DNAAF5 – Dynein axonemal assembly factor 5, Chlorocebus sabaeus

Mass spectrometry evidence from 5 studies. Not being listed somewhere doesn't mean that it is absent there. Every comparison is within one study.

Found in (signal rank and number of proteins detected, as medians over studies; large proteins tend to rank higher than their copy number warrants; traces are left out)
- COS-7 cells — rank 2200 of 7900 (1 study)
- Vero E6 cells — rank 2100 of 5100 (2 studies, 1600 to 2600)
- Vero E6 cells (Chlorocebus sabaeus with Severe acute respiratory syndrome coronavirus 2) — rank 2200 of 4300 (4 studies, 950 to 2600)